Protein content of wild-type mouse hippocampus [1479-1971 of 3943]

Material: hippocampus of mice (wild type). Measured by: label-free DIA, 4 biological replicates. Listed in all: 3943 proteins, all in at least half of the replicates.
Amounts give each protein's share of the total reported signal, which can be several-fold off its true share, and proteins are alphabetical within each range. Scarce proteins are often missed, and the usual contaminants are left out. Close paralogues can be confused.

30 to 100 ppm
• Palmitoyl-protein thioesterase ABHD10, mitochondrial (Abhd10)
• Lysophosphatidylserine lipase ABHD12 (Abhd12)
• BRISC complex subunit Abraxas 2 (Abraxas2)
• Very long-chain specific acyl-CoA dehydrogenase, mitochondrial (Acadvl)
• Actin-like protein 6B (Actl6b)
• 2-aminoethanethiol dioxygenase (Ado)
• Arf-GAP domain and FG repeat-containing protein 2 (Agfg2)
• Aminoacyl tRNA synthase complex-interacting multifunctional protein 2 (Aimp2)
• Ankyrin-3 (Ank3)
• Rabankyrin-5 (Ankfy1)
• Ankyrin repeat domain-containing protein 17 (Ankrd17)
• Ankyrin repeat and sterile alpha motif domain-containing protein 1B (Anks1b)
• AP-1 complex subunit gamma-1 (Ap1g1)
• AP-3 complex subunit sigma-1 (Ap3s1)
• Acylamino-acid-releasing enzyme (Apeh)
• Apoptosis inhibitor 5 (Api5)
• Adipocyte plasma membrane-associated protein (Apmap)
• ADP-ribosylation factor 6 (Arf6)
• Brefeldin A-inhibited guanine nucleotide-exchange protein 2 (Arfgef2)
• Arginine and glutamate-rich protein 1 (Arglu1)
• Rho GTPase-activating protein 12 (Arhgap12)
• Rho GTPase-activating protein 35 (Arhgap35)
• Rho GTPase-activating protein 5 (Arhgap5)
• Rho GDP-dissociation inhibitor 2 (Arhgdib)
• Rho guanine nucleotide exchange factor 2 (Arhgef2)
• PRA1 family protein 3 (Arl6ip5)
• Actin-related protein 2/3 complex subunit 1B (Arpc1b)
• Arsenite methyltransferase (As3mt)
• Arf-GAP with SH3 domain, ANK repeat and PH domain-containing protein 1 (Asap1)
• Argininosuccinate lyase (Asl)
• Outer mitochondrial transmembrane helix translocase (Atad1)
• Alpha-tubulin N-acetyltransferase 1 (Atat1)
• Ubiquitin-like modifier-activating enzyme ATG7 (Atg7)
• Sodium/potassium-transporting ATPase subunit beta-3 (Atp1b3)
• V-type proton ATPase subunit d 1 (Atp6v0d1)
• ATP synthase mitochondrial F1 complex assembly factor 1 (Atpaf1)
• Late secretory pathway protein AVL9 homolog (Avl9)
• von Willebrand factor A domain-containing protein 5A (AW551984)
• BAG family molecular chaperone regulator 5 (Bag5)
• BCAS3 microtubule associated cell migration factor (Bcas3)
• Beclin-1 (Becn1)
• Bisphosphoglycerate mutase (Bpgm)
• Mitotic checkpoint protein BUB3 (Bub3)
• Phospholipid transfer protein C2CD2L (C2cd2l)
• C2 calcium-dependent domain-containing protein 4C (C2cd4c)
• Voltage-dependent calcium channel subunit alpha-2/delta-1 (Cacna2d1)
• Voltage-dependent calcium channel gamma-8 subunit (Cacng8)
• Calbindin (Calb1)
• Calumenin (Calu)
• Calcium/calmodulin-dependent protein kinase kinase 1 (Camkk1)
• Calpain small subunit 1 (Capns1)
• Caprin-1 (Caprin1)
• F-actin-capping protein subunit alpha-1 (Capza1)
• Calcium-regulated heat stable protein 1 (Carhsp1)
• Cysteine--tRNA ligase, cytoplasmic (Cars1)
• Catalase (Cat)
• Cystathionine beta-synthase (Cbs)
• Chromobox protein homolog 1 (Cbx1)
• Coiled-coil domain-containing protein 124 (Ccdc124)
• Coiled-coil domain-containing protein 92 (Ccdc92)
• Centriole, cilia and spindle-associated protein (Ccsap)
• OX-2 membrane glycoprotein (Cd200)
• Leukocyte surface antigen CD47 (Cd47)
• CD81 antigen (Cd81)
• CD9 antigen (Cd9)
• Cell division cycle protein 23 homolog (Cdc23)
• Serine/threonine-protein kinase MRCK alpha (Cdc42bpa)
• Cell death-inducing p53-target protein 1 (Cdip1)
• CDP-diacylglycerol--inositol 3-phosphatidyltransferase (Cdipt)
• Cyclin-dependent kinase 14 (Cdk14)
• Cyclin-dependent kinase 17 (Cdk17)
• CUGBP Elav-like family member 1 (Celf1)
• Centrosomal protein of 170 kDa (Cep170)
• Carboxylesterase 1C (Ces1c)
• Cilia- and flagella-associated protein 418 (Cfap418)
• Choline O-acetyltransferase (Chat)
• Coiled-coil-helix-coiled-coil-helix domain-containing protein 2 (Chchd2)
• Neural cell adhesion molecule L1-like protein (Chl1)
• Rab proteins geranylgeranyltransferase component A 1 (Chm)
• Charged multivesicular body protein 1a (Chmp1a)
• Charged multivesicular body protein 1B2 (Chmp1b2)
• Charged multivesicular body protein 2b (Chmp2b)
• Charged multivesicular body protein 3 (Chmp3)
• Charged multivesicular body protein 5 (Chmp5)
• Anamorsin (Ciapin1)
• CDGSH iron-sulfur domain-containing protein 1 (Cisd1)
• Chloride intracellular channel protein 1 (Clic1)
• Clathrin interactor 1 (Clint1)
• Calsyntenin-1 (Clstn1)
• Clathrin light chain A (Clta)
• Clavesin-1 (Clvs1)
• Citramalyl-CoA lyase, mitochondrial (Clybl)
• Carboxymethylenebutenolidase homolog (Cmbl)
• CCHC-type zinc finger nucleic acid binding protein (Cnbp)
• Connector enhancer of kinase suppressor of ras 2 (Cnksr2)
• Contactin-associated protein-like 4 (Cntnap4)
• Bifunctional coenzyme A synthase (Coasy)
• Conserved oligomeric Golgi complex subunit 5 (Cog5)
• COP9 signalosome complex subunit 7b (Cops7b)
• Copine-3 (Cpne3)
• Cleavage and polyadenylation specificity factor subunit 7 (Cpsf7)
• Crk-like protein (Crkl)
• CREB-regulated transcription coactivator 1 (Crtc1)
• Catenin delta-2 (Ctnnd2)
• CTP synthase 2 (Ctps2)
• Procathepsin L (Ctsl)
• Cullin-4B (Cul4b)
• NADH-cytochrome b5 reductase 3 (Cyb5r3)
• Cytoplasmic FMR1-interacting protein 1 (Cyfip1)
• Cytoglobin (Cygb)
• Cytohesin-1 (Cyth1)
• Cytohesin-3 (Cyth3)
• CXXC motif containing zinc binding protein (Czib)
• Lipoamide acyltransferase component of branched-chain alpha-keto acid dehydrogenase complex, mitochondrial (Dbt)
• Dynactin subunit 2 (Dctn2)
• Dynactin subunit 6 (Dctn6)
• DCN1-like protein 1 (Dcun1d1)
• DCN1-like protein 2 (Dcun1d2)
• Probable ATP-dependent RNA helicase DDX6 (Ddx6)
• Diacylglycerol kinase epsilon (Dgke)
• Diacylglycerol kinase eta (Dgkh)
• Dehydrogenase/reductase SDR family member 1 (Dhrs1)
• ATP-dependent RNA helicase DHX15 (Dhx15)
• Protein diaphanous homolog 2 (Diaph2)
• Disco-interacting protein 2 homolog B (Dip2b)
• GTP-binding protein Di-Ras1 (Diras1)
• Dihydrolipoyllysine-residue acetyltransferase component of pyruvate dehydrogenase complex, mitochondrial (Dlat)
• Disks large-associated protein 4 (Dlgap4)
• DnaJ homolog subfamily A member 4 (Dnaja4)
• DnaJ homolog subfamily C member 7 (Dnajc7)
• Dynamin-2 (Dnm2)
• Dipeptidyl peptidase 9 (Dpp9)
• Dynein light chain Tctex-type 3 (Dynlt3)
• Delta(3,5)-Delta(2,4)-dienoyl-CoA isomerase, mitochondrial (Ech1)
• Ethylmalonyl-CoA decarboxylase (Echdc1)
• Enoyl-CoA delta isomerase 2 (Eci2)
• EEF1A lysine methyltransferase 2 (Eef1akmt2)
• Eukaryotic translation elongation factor 1 epsilon-1 (Eef1e1)
• 116 kDa U5 small nuclear ribonucleoprotein component (Eftud2)
• Translation initiation factor eIF2B subunit gamma (Eif2b3)
• Eukaryotic translation initiation factor 3 subunit G (Eif3g)
• Eukaryotic translation initiation factor 3 subunit M (Eif3m)
• Eukaryotic initiation factor 4A-III (Eif4a3)
• Eukaryotic translation initiation factor 6 (Eif6)
• Elongator complex protein 2 (Elp2)
• Echinoderm microtubule-associated protein-like 2 (Eml2)
• Protein enabled homolog (Enah)
• Endonuclease domain-containing 1 protein (Endod1)
• ELKS/Rab6-interacting/CAST family member 1 (Erc1)
• Endoplasmic reticulum resident protein 29 (Erp29)
• Endoplasmic reticulum resident protein 44 (Erp44)
• Ecotropic viral integration site 5 like (Evi5l)
• Exocyst complex component 2 (Exoc2)
• FAS-associated factor 1 (Faf1)
• Protein FAM114A2 (Fam114a2)
• Protein FAM136A (Fam136a)
• FERM, ARHGEF and pleckstrin domain-containing protein 1 (Farp1)
• F-box only protein 2 (Fbxo2)
• Ferrochelatase, mitochondrial (Fech)
• Fermitin family homolog 2 (Fermt2)
• Fibrinogen beta chain (Fgb)
• Mitochondrial fission 1 protein (Fis1)
• Peptidyl-prolyl cis-trans isomerase FKBP5 (Fkbp5)
• Peptidyl-prolyl cis-trans isomerase FKBP8 (Fkbp8)
• Protein flightless-1 homolog (Flii)
• Far upstream element-binding protein 1 (Fubp1)
• Galactokinase (Galk1)
• GTPase-activating protein and VPS9 domain-containing protein 1 (Gapvd1)
• 1,4-alpha-glucan-branching enzyme (Gbe1)
• Golgi-specific brefeldin A-resistance guanine nucleotide exchange factor 1 (Gbf1)
• Vitamin D-binding protein (Gc)
• Glucose-fructose oxidoreductase domain-containing protein 1 (Gfod1)
• ADP-ribosylation factor-binding protein GGA3 (Gga3)
• GDP-mannose 4,6 dehydratase (Gmds)
• Mannose-1-phosphate guanylyltransferase regulatory subunit alpha (Gmppa)
• GMP reductase 2 (Gmpr2)
• Guanine nucleotide-binding protein subunit alpha-13 (Gna13)
• Guanine nucleotide-binding protein G(olf) subunit alpha (Gnal)
• Glucosamine-6-phosphate deaminase 1 (Gnpda1)
• Glutamate receptor 2 (Gria2)
• Eukaryotic peptide chain release factor GTP-binding subunit ERF3B (Gspt2)
• Glutathione S-transferase kappa 1 (Gstk1)
• Guanylate cyclase soluble subunit alpha-2 (Gucy1a2)
• Guanylate cyclase soluble subunit beta-1 (Gucy1b1)
• Histone H1.4 (H1-4)
• Histone H4 (H4c1)
• Trifunctional enzyme subunit beta, mitochondrial (Hadhb)
• Beta-hexosaminidase subunit alpha (Hexa)
• 3-hydroxyisobutyryl-CoA hydrolase, mitochondrial (Hibch)
• High mobility group protein B2 (Hmgb2)
• Hydroxymethylglutaryl-CoA lyase, mitochondrial (Hmgcl)
• Heterogeneous nuclear ribonucleoprotein A0 (Hnrnpa0)
• Heterogeneous nuclear ribonucleoprotein A/B (Hnrnpab)
• Heterogeneous nuclear ribonucleoprotein H (Hnrnph1)
• Heterogeneous nuclear ribonucleoprotein U (Hnrnpu)
• Heterogeneous nuclear ribonucleoprotein U-like protein 2 (Hnrnpul2)
• Homer protein homolog 2 (Homer2)
• Heterochromatin protein 1-binding protein 3 (Hp1bp3)
• Hippocalcin-like protein 4 (Hpcal4)
• (3R)-3-hydroxyacyl-CoA dehydrogenase (Hsd17b8)
• Heat shock protein beta-1 (Hspb1)
• Huntingtin (Htt)
• Isoleucine--tRNA ligase, cytoplasmic (Iars1)
• Scaffold protein ILK (Ilk)
• MICOS complex subunit Mic60 (Immt)
• Inosine-5'-monophosphate dehydrogenase 1 (Impdh1)
• Inverted formin-2 (Inf2)
• Phosphatidylinositol 4,5-bisphosphate 5-phosphatase A (Inpp5j)
• IQ motif and SEC7 domain-containing protein 1 (Iqsec1)
• Isochorismatase domain-containing protein 1 (Isoc1)
• IST1 homolog (Ist1)
• Inositol 1,4,5-trisphosphate-gated calcium channel ITPR1 (Itpr1)
• Kalirin (Kalrn)
• BTB/POZ domain-containing protein KCTD4 (Kctd4)
• Uncharacterized protein KIAA1671 (Kiaa1671)
• Kinesin-like protein KIF3B (Kif3b)
• Kinesin-associated protein 3 (Kifap3)
• Kininogen-1 (Kng1)
• Importin subunit alpha-5 (Kpna1)
• Importin subunit alpha-7 (Kpna6)
• Keratin, type II cytoskeletal 8 (Krt8)
• Endoribonuclease LACTB2 (Lactb2)
• Galectin-1 (Lgals1)
• Leucine-rich glioma-inactivated protein 1 (Lgi1)
• Phospholysine phosphohistidine inorganic pyrophosphate phosphatase (Lhpp)
• LIM and calponin homology domains-containing protein 1 (Limch1)
• LIM domain-containing protein 2 (Limd2)
• LIM and senescent cell antigen-like-containing domain protein 1 (Lims1)
• Lon protease homolog, mitochondrial (Lonp1)
• Leucine-rich repeat-containing protein 57 (Lrrc57)
• U6 snRNA-associated Sm-like protein LSm4 (Lsm4)
• Lysophospholipase-like protein 1 (Lyplal1)
• LysM and putative peptidoglycan-binding domain-containing protein 2 (Lysmd2)
• Leucine zipper transcription factor-like protein 1 (Lztfl1)
• Myelin-associated glycoprotein (Mag)
• Melanoma-associated antigen D1 (Maged1)
• Mesencephalic astrocyte-derived neurotrophic factor (Manf)
• Dual specificity mitogen-activated protein kinase kinase 6 (Map2k6)
• MAP6 domain-containing protein 1 (Map6d1)
• MAP7 domain-containing protein 1 (Map7d1)
• C-Jun-amino-terminal kinase-interacting protein 3 (Mapk8ip3)
• Serine/threonine-protein kinase MARK1 (Mark1)
• Serine/threonine-protein kinase MARK2 (Mark2)
• Methionine--tRNA ligase, cytoplasmic (Mars1)
• Muscleblind-like protein 1 (Mbnl1)
• Methyl-CpG-binding protein 2 (Mecp2)
• LRP chaperone MESD (Mesd)
• Methionine aminopeptidase 1 (Metap1)
• Methionine aminopeptidase 2 (Metap2)
• Mitochondrial intermediate peptidase (Mipep)
• Protein MIX23 (Mix23)
• 55 kDa erythrocyte membrane protein (Mpp1)
• MAGUK p55 subfamily member 2 (Mpp2)
• MAGUK p55 subfamily member 3 (Mpp3)
• Ribosome-recycling factor, mitochondrial (Mrrf)
• S-methyl-5'-thioadenosine phosphorylase (Mtap)
• Phosphatidylinositol-3-phosphate phosphatase MTMR7 (Mtmr7)
• Myotubularin-related protein 9 (Mtmr9)
• Protein MTSS 2 (Mtss2)
• Myelin expression factor 2 (Myef2)
• N-alpha-acetyltransferase 10 (Naa10)
• N-acetyl-D-glucosamine kinase (Nagk)
• NCK-interacting protein with SH3 domain (Nckipsd)
• NADH dehydrogenase [ubiquinone] 1 alpha subcomplex subunit 7 (Ndufa7)
• NADH dehydrogenase [ubiquinone] 1 alpha subcomplex subunit 8 (Ndufa8)
• NADH-ubiquinone oxidoreductase 75 kDa subunit, mitochondrial (Ndufs1)
• NADH dehydrogenase [ubiquinone] flavoprotein 1, mitochondrial (Ndufv1)
• N-terminal EF-hand calcium-binding protein 2 (Necab2)
• E3 ubiquitin-protein ligase NEDD4 (Nedd4)
• Protein kinase C-binding protein NELL2 (Nell2)
• Neurofibromin (Nf1)
• Na(+)/H(+) exchange regulatory cofactor NHE-RF1 (Nherf1)
• Nischarin (Nisch)
• Neurolysin, mitochondrial (Nln)
• Glycylpeptide N-tetradecanoyltransferase 2 (Nmt2)
• NPC intracellular cholesterol transporter 2 (Npc2)
• Nuclear protein localization protein 4 homolog (Nploc4)
• Neuronal pentraxin receptor (Nptxr)
• NAD(P)H dehydrogenase [quinone] 1 (Nqo1)
• Cytosolic purine 5'-nucleotidase (Nt5c2)
• Diphosphoinositol polyphosphate phosphohydrolase 3-alpha (Nudt10/Nudt11)
• Bis(5'-nucleosyl)-tetraphosphatase [asymmetrical] (Nudt2)
• Diphosphoinositol polyphosphate phosphohydrolase 2 (Nudt4)
• ADP-sugar pyrophosphatase (Nudt5)
• ADP-ribose pyrophosphatase, mitochondrial (Nudt9)
• Oligodendrocyte-myelin glycoprotein (Omg)
• Dynamin-like GTPase OPA1, mitochondrial (Opa1)
• Deubiquitinase OTUD6B (Otud6b)
• Serine/threonine-protein kinase OSR1 (Oxsr1)
• Protein-arginine deiminase type-2 (Padi2)
• Platelet-activating factor acetylhydrolase IB subunit alpha2 (Pafah1b2)
• Platelet-activating factor acetylhydrolase IB subunit alpha1 (Pafah1b3)
• Polyadenylate-binding protein-interacting protein 1 (Paip1)
• Serine/threonine-protein kinase PAK 3 (Pak3)
• Bifunctional 3'-phosphoadenosine 5'-phosphosulfate synthase 1 (Papss1)
• Pterin-4-alpha-carbinolamine dehydratase (Pcbd1)
• Propionyl-CoA carboxylase beta chain, mitochondrial (Pccb)
• Protocadherin 1 (Pcdh1)
• cGMP-dependent 3',5'-cyclic phosphodiesterase (Pde2a)
• 3',5'-cyclic-AMP phosphodiesterase 4D (Pde4d)
• Pyruvate dehydrogenase protein X component, mitochondrial (Pdhx)
• Protein disulfide-isomerase A6 (Pdia6)
• [Pyruvate dehydrogenase (acetyl-transferring)] kinase isozyme 2, mitochondrial (Pdk2)
• [Pyruvate dehydrogenase (acetyl-transferring)] kinase isozyme 3, mitochondrial (Pdk3)
• PDZ and LIM domain protein 5 (Pdlim5)
• PEX5-related protein (Pex5l)
• Prefoldin subunit 2 (Pfdn2)
• PiggyBac transposable element-derived protein 5 (Pgbd5)
• Phosphoinositide 3-kinase regulatory subunit 4 (Pik3r4)
• 1-phosphatidylinositol 3-phosphate 5-kinase (Pikfyve)
• PITH domain-containing protein 1 (Pithd1)
• Membrane-associated phosphatidylinositol transfer protein 1 (Pitpnm1)
• 1-phosphatidylinositol 4,5-bisphosphate phosphodiesterase gamma-1 (Plcg1)
• PI-PLC X domain-containing protein 3 (Plcxd3)
• 5'-3' exonuclease PLD3 (Pld3)
• Phosphomannomutase 2 (Pmm2)
• Polymerase delta-interacting protein 3 (Poldip3)
• Liprin-alpha-2 (Ppfia2)
• Protein phosphatase 1F (Ppm1f)
• Serine/threonine-protein phosphatase PP1-alpha catalytic subunit (Ppp1ca)
• Serine/threonine-protein phosphatase PP1-gamma catalytic subunit (Ppp1cc)
• Protein phosphatase 1 regulatory subunit 12C (Ppp1r12c)
• Protein phosphatase 1 regulatory subunit 21 (Ppp1r21)
• Neurabin-1 (Ppp1r9a)
• Neurabin-2 (Ppp1r9b)
• Serine/threonine-protein phosphatase 2A 55 kDa regulatory subunit B gamma isoform (Ppp2r2c)
• Serine/threonine-protein phosphatase 2A 56 kDa regulatory subunit gamma isoform (Ppp2r5c)
• Serine/threonine-protein phosphatase 6 regulatory subunit 3 (Ppp6r3)
• cAMP-dependent protein kinase type I-alpha regulatory subunit (Prkar1a)
• Major prion protein (Prnp)
• Pre-mRNA-processing factor 19 (Prpf19)
• Phosphoribosyl pyrophosphate synthase-associated protein 1 (Prpsap1)
• Exopolyphosphatase PRUNE1 (Prune1)
• Protein prune homolog 2 (Prune2)
• Peroxiredoxin-like 2A (Prxl2a)
• 26S proteasome non-ATPase regulatory subunit 5 (Psmd5)
• 26S proteasome non-ATPase regulatory subunit 8 (Psmd8)
• Proteasome activator complex subunit 2 (Psme2)
• Proteasome activator complex subunit 3 (Psme3)
• Phosphatidylinositol 3,4,5-trisphosphate 3-phosphatase and dual-specificity protein phosphatase PTEN (Pten)
• Tyrosine-protein phosphatase non-receptor type 23 (Ptpn23)
• Tyrosine-protein phosphatase non-receptor type 9 (Ptpn9)
• 6-pyruvoyl tetrahydrobiopterin synthase (Pts)
• Ester hydrolase C11orf54 homolog (Q91V76)
• Ras-related protein Rab-8B (Rab8b)
• Ran-binding protein 3 (Ranbp3)
• Ras-related protein Rap-1b (Rap1b)
• Histone-binding protein RBBP4 (Rbbp4)
• Histone-binding protein RBBP7 (Rbbp7)
• Receptor expression-enhancing protein 1 (Reep1)
• Receptor expression-enhancing protein 2 (Reep2)
• GTP-binding protein REM 2 (Rem2)
• RalBP1-associated Eps domain-containing protein 1 (Reps1)
• RING finger protein 214 (Rnf214)
• E3 ubiquitin-protein ligase RNF25 (Rnf25)
• mRNA cap guanine-N(7) methyltransferase (Rnmt)
• Large ribosomal subunit protein eL14 (Rpl14)
• Large ribosomal subunit protein uL24 (Rpl26)
• Large ribosomal subunit protein uL15 (Rpl27a)
• Large ribosomal subunit protein eL30 (Rpl30)
• Large ribosomal subunit protein eL32 (Rpl32)
• Large ribosomal subunit protein eL34 (Rpl34)
• Large ribosomal subunit protein eL38 (Rpl38)
• Large ribosomal subunit protein uL2 (Rpl8)
• Dolichyl-diphosphooligosaccharide--protein glycosyltransferase subunit 1 (Rpn1)
• Small ribosomal subunit protein uS15 (Rps13)
• Small ribosomal subunit protein uS8 (Rps15a)
• Small ribosomal subunit protein uS13 (Rps18)
• Small ribosomal subunit protein eS26 (Rps26)
• Ribosomal protein S6 kinase alpha-5 (Rps6ka5)
• Regulatory-associated protein of mTOR (Rptor)
• Ras suppressor protein 1 (Rsu1)
• Rhotekin (Rtkn)
• RuvB-like 1 (Ruvbl1)
• Phosphatidylinositol-3-phosphatase SAC1 (Sacm1l)
• SAP domain-containing ribonucleoprotein (Sarnp)
• Ribosome maturation protein SBDS (Sbds)
• Myotubularin-related protein 5 (Sbf1)
• Protein SCAI (Scai)
• Secretory carrier-associated membrane protein 3 (Scamp3)
• Syntenin-1 (Sdcbp)
• SEC24 homolog B, COPII coat complex component (Sec24b)
• SEC24 homolog C, COPII coat complex component (Sec24c)
• Selenide, water dikinase 2 (Sephs2)
• Alpha-1-antitrypsin 1-1 (Serpina1a)
• Alpha-1-antitrypsin 1-2 (Serpina1b)
• Actin-histidine N-methyltransferase (Setd3)
• Splicing factor 3B subunit 2 (Sf3b2)
• Superkiller complex protein 8 (Skic8)
• S-phase kinase-associated protein 1 (Skp1)
• Mitochondrial glutamate carrier 1 (Slc25a22)
• Solute carrier family 2, facilitated glucose transporter member 3 (Slc2a3)
• Sodium- and chloride-dependent GABA transporter 3 (Slc6a11)
• Sodium/calcium exchanger 1 (Slc8a1)
• Sodium/calcium exchanger 2 (Slc8a2)
• Mothers against decapentaplegic homolog 3 (Smad3)
• Mothers against decapentaplegic homolog 4 (Smad4)
• Small acidic protein (Smap)
• SWI/SNF-related matrix-associated actin-dependent regulator of chromatin subfamily A member 4 (Smarca4)
• SWI/SNF-related matrix-associated actin-dependent regulator of chromatin subfamily B member 1 (Smarcb1)
• Protein-lysine N-trimethyltransferase SMYD5 (Smyd5)
• Small nuclear ribonucleoprotein Sm D1 (Snrpd1)
• Sorting nexin-4 (Snx4)
• Sorbitol dehydrogenase (Sord)
• Sortilin (Sort1)
• Spectrin beta chain, erythrocytic (Sptb)
• SRC kinase signaling inhibitor 1 (Srcin1)
• SLIT-ROBO Rho GTPase-activating protein 2 (Srgap2)
• Sorcin (Sri)
• Signal recognition particle subunit SRP68 (Srp68)
• Serrate RNA effector molecule homolog (Srrt)
• START domain-containing protein 10 (Stard10)
• Signal transducer and activator of transcription 3 (Stat3)
• Striatin-interacting protein 1 (Strip1)
• Striatin-3 (Strn3)
• E3 ubiquitin-protein ligase CHIP (Stub1)
• Syntaxin-7 (Stx7)
• Succinate--CoA ligase [GDP-forming] subunit beta, mitochondrial (Suclg2)
• Transcription elongation factor SPT5 (Supt5h)
• Synaptic vesicle glycoprotein 2C (Sv2c)
• Ras/Rap GTPase-activating protein SynGAP (Syngap1)
• Synaptogyrin-1 (Syngr1)
• Threonine--tRNA ligase 2, cytoplasmic (Tars3)
• Tax1-binding protein 1 homolog (Tax1bp1)
• Tubulin-specific chaperone A (Tbca)
• Tubulin-specific chaperone C (Tbcc)
• Tubulin-specific chaperone cofactor E-like protein (Tbcel)
• F-box-like/WD repeat-containing protein TBL1XR1 (Tbl1xr1)
• Transcription elongation regulator 1 (Tcerg1)
• Tectonin beta-propeller repeat-containing protein 1 (Tecpr1)
• Transcription factor A, mitochondrial (Tfam)
• Protein-glutamine gamma-glutamyltransferase 2 (Tgm2)
• Acyl-coenzyme A thioesterase THEM4 (Them4)
• Threonine synthase-like 1 (Thnsl1)
• Thymocyte nuclear protein 1 (Thyn1)
• Rho guanine nucleotide exchange factor TIAM1 (Tiam1)
• Rho guanine nucleotide exchange factor TIAM2 (Tiam2)
• Tight junction protein 1 (Tjp1)
• Transmembrane protein 9B (Tmem9b)
• Thioredoxin-related transmembrane protein 2 (Tmx2)
• Protein disulfide-isomerase TMX3 (Tmx3)
• Tumor necrosis factor alpha-induced protein 8-like protein 3 (Tnfaip8l3)
• 182 kDa tankyrase-1-binding protein (Tnks1bp1)
• Transportin-2 (Tnpo2)
• Mitochondrial import receptor subunit TOM70 (Tomm70)
• Tropomyosin alpha-3 chain (Tpm3)
• Trafficking protein particle complex subunit 2-like protein (Trappc2l)
• Trafficking protein particle complex subunit 6B (Trappc6b)
• Tripartite motif-containing protein 3 (Trim3)
• Tripartite motif-containing protein 46 (Trim46)
• Triple functional domain protein (Trio)
• Translin-associated protein X (Tsnax)
• Testis-specific Y-encoded-like protein 4 (Tspyl4)
• Tetratricopeptide repeat protein 9A (Ttc9)
• Tetratricopeptide repeat protein 9C (Ttc9c)
• Tubulin--tyrosine ligase-like protein 12 (Ttll12)
• Thioredoxin domain-containing protein 12 (Txndc12)
• Thioredoxin reductase 2, mitochondrial (Txnrd2)
• Splicing factor U2AF 35 kDa subunit (U2af1)
• Splicing factor U2AF 65 kDa subunit (U2af2)
• Ubiquitin-like modifier-activating enzyme 5 (Uba5)
• Ubiquitin-conjugating enzyme E2 D1 (Ube2d1)
• Ubiquitin-conjugating enzyme E2 E3 (Ube2e3/Ube2e2/Ube2e1)
• Ubiquitin-conjugating enzyme E2 Q1 (Ube2q1)
• Ubiquitin-protein ligase E3A (Ube3a)
• Ubiquitin conjugation factor E4 B (Ube4b)
• Ubiquitin domain-containing protein UBFD1 (Ubfd1)
• UBX domain-containing protein 1 (Ubxn1)
• Uridine-cytidine kinase 1 (Uck1)
• Ubiquitin-fold modifier 1 (Ufm1)
• Protein unc-13 homolog A (Unc13a)
• Uracil phosphoribosyltransferase homolog (Uprt)
• Uroporphyrinogen decarboxylase (Urod)
• Uroporphyrinogen-III synthase (Uros)
• Ubiquitin carboxyl-terminal hydrolase 7 (Usp7)
• Vesicle-associated membrane protein 1 (Vamp1)
• Vesicle-associated membrane protein-associated protein B (Vapb)
• Deubiquitinating protein VCPIP1 (Vcpip1)
• Vacuolar protein sorting-associated protein 33A (Vps33a)
• Vacuolar protein-sorting-associated protein 36 (Vps36)
• Vacuolar protein sorting-associated protein 45 (Vps45)
• Vacuolar protein sorting-associated protein 51 homolog (Vps51)
• Vacuolar protein sorting-associated protein 53 homolog (Vps53)
• von Willebrand factor A domain-containing protein 5A (Vwa5a)
• WD repeat-containing protein 48 (Wdr48)
• Methylosome protein WDR77 (Wdr77)
• WD repeat-containing protein 82 (Wdr82)
• WAS/WASL-interacting protein family member 2 (Wipf2)
• Serine/threonine-protein kinase WNK1 (Wnk1)
• Serine/threonine-protein kinase WNK3 (Wnk3)
• Exportin-7 (Xpo7)
• YTH domain-containing family protein 3 (Ythdf3)
• Zinc finger CCCH domain-containing protein 15 (Zc3h15)